G protein-coupled receptor kinase 3 (Grk3), Mus musculus

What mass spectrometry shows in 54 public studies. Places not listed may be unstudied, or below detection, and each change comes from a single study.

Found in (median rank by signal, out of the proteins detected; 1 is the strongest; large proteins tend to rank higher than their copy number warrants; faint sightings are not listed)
- thymus  #1600 of 8000 (1 study)
- cortex  #2300 of 6700 (1 study)
- midbrain  #2500 of 5100 (1 study)
- colon (Mus musculus with Citrobacter rodentium)  #2600 of 4700 (1 study)
- cortical GFP-negative cells  #2600 of 4700 (1 study)
- brown adipose tissue  #2900 of 5700 (2 studies, 2700 to 3100)
- hippocampus  #3300 of 6300 (12 studies, middle half 2700 to 3800)
- spleen  #3600 of 7400 (2 studies, 3500 to 3700)
- prefrontal cortex  #3400 of 6200 (1 study)
- thalamus  #4000 of 8800 (1 study)
- MIN6 cells  #3900 of 8300 (1 study)
- cerebral cortex  #3600 of 7000 (5 studies, 3100 to 4400)
- brain  #3800 of 7200 (12 studies, middle half 2600 to 4300)
- pancreatic islets  #4400 of 8500 (2 studies, 3700 to 5100)
- blood myeloid cells  #3900 of 6000 (1 study)
- striatum  #4100 of 6500 (5 studies, 2500 to 4600)
- embryonic fibroblasts  #4100 of 6400 (1 study)
- hypothalamus  #4300 of 6600 (2 studies, 4200 to 4400)
- hippocampal neurons  #4700 of 8000 (1 study)
- primary neurons  #5500 of 9200 (1 study)
- kidney  #5500 of 8300 (2 studies, 4100 to 7000)
- cortical neurons  #5700 of 8600 (1 study)
- liver  #7100 of 11000 (1 study)

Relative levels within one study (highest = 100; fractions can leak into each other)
- brain 100, kidney 33, liver 30

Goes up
- FACS-sorted blood progenitor cells from mice | GATA-2 -77 enhancer mutant vs wild type | quantified only in -77 mutant (n=3)
- MutuDC dendritic cell line from mouse | CpG vs mock | 3× (n=3)

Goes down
- membrane fraction of bone marrow cells from INR leukemic mice cultured ex vivo | methyl beta-cyclodextrin (24 h) vs vehicle | 1.9× (n=3)
- CD11b-positive microglia isolated from cerebrum of mice | APP NL-G-F knock-in vs wild type, 12 months old | 1.6× (n=3)

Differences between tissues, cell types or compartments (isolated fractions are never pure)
- Mus musculus | kidney vs brain | 3.1× lower (n=2)
- Mus musculus | liver vs brain | 3.3× lower (n=2)